## Saccharomyces cerevisiae KAP95 (Importin subunit beta-1) [Q06142]

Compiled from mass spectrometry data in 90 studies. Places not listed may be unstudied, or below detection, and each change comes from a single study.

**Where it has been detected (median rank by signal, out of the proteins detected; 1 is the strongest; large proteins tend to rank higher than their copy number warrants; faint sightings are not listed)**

- meiotic cells; rank 500 of 2600 (1 study)
- cultured cells; rank 770 of 3000 (78 studies, middle half 580 to 970)
- colonies; rank 800 of 2500 (1 study)

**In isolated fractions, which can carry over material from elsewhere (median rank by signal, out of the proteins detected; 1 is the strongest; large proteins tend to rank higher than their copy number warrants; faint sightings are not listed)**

- cultured cells, ribosomes; rank 160 of 1900 (1 study)
- cultured cells, 6,000 g pellet; rank 270 of 4000 (1 study)
- cultured cells, 3,000 g pellet; rank 460 of 3900 (1 study)
- cultured cells, 1,000 g pellet; rank 470 of 3900 (1 study)
- cultured cells, vacuoles; rank 380 of 2000 (1 study)
- cultured cells, cytosol; rank 540 of 2600 (1 study)
- cultured cells, 12,000 g pellet; rank 700 of 3600 (1 study)
- cultured cells, soluble fraction; rank 620 of 2700 (2 studies, 490 to 750)
- cultured cells, insoluble fraction; rank 670 of 3000 (2 studies, 620 to 720)
- cultured cells, chromatin; rank 1000 of 4300 (2 studies, 920 to 1100)
- cultured cells, nucleus; rank 950 of 3300 (1 study)

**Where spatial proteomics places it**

- cytosol; yeast cells

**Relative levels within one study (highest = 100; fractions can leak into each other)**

- fractions of cultured cells: whole 100, carbonate-washed membranes 71, ER membranes, Rtn1 immunoisolation 55, crude membranes 54
- fractions of cultured cells: 6,000 g pellet 100, 3,000 g pellet 69, 1,000 g pellet 60, cytosol 34, down to 78,000 g pellet 3

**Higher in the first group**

- nitrogen limitation (C/N 50) vs carbon limitation — Saccharomyces cerevisiae chemostat cultures at dilution rate 0.2 per hour — 1.5-fold (n=2)
- 41°C for 4 h vs 25°C, in wild-type — Saccharomyces cerevisiae BY4741 cells grown in YPD — 2-fold (n=3)

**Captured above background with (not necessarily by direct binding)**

- GFP-Sgt1 pull-down vs GFP alone, at 30 °C — anti-GFP pull-downs from Saccharomyces cerevisiae cells expressing GFP or GFP-Sgt1 — 2.1-fold (n=4)
- GFP-Sgt1 pull-down vs GFP alone, after heat shock at 42 °C for 30 min — anti-GFP pull-downs from Saccharomyces cerevisiae cells expressing GFP or GFP-Sgt1 — 2.2-fold (n=4)
- wild-type uS5-FTP pull-down vs FTP alone — FTP affinity purifications from Saccharomyces cerevisiae cells — quantified only in uS5 wild type (n=4)
- Tom6 wild-type trap-peptide pull-down vs cysteine-blocked control beads — pull-downs with peptide-coupled SulfoLink beads from cytosolic fractions of Saccharomyces cerevisiae grown on glycerol medium — 4.9-fold (n=3)